**ZMO1408 (Peptidase S9B dipeptidylpeptidase IV domain protein), Zymomonas mobilis**

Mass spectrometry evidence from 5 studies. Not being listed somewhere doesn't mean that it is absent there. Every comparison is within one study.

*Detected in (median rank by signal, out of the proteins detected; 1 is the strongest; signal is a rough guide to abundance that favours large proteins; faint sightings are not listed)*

* cultured cells	no. 460 of 1500 (5 studies, 360 to 510)

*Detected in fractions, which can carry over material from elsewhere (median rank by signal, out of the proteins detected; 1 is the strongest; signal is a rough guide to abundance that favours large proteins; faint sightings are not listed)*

* cultured cells, culture medium	no. 270 of 1200 (1 study)

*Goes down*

* extracellular fraction (culture supernatant) of Zymomonas mobilis ZM4 expressing Caulobacter crescentus glycosyl hydrolase GH3 | cellobiose-adapted growth vs glucose growth | 2.9x (n=3)
* extracellular fraction (culture supernatant) of Zymomonas mobilis ZM4 expressing Caulobacter crescentus glycosyl hydrolase GH3 | sucrose-adapted growth vs glucose growth | 2.1x (n=3)
* Zymomonas mobilis ZM4 cultures grown anaerobically | 50% hydrolysate vs minimal medium | 1.7x (n=3)
* Zymomonas mobilis ZM4 cultures grown anaerobically | 100% hydrolysate vs minimal medium | 2x (n=3)
* Zymomonas mobilis ZM4 cultures grown anaerobically | 0.15 M isobutanol vs untreated minimal medium | 1.6x (n=4)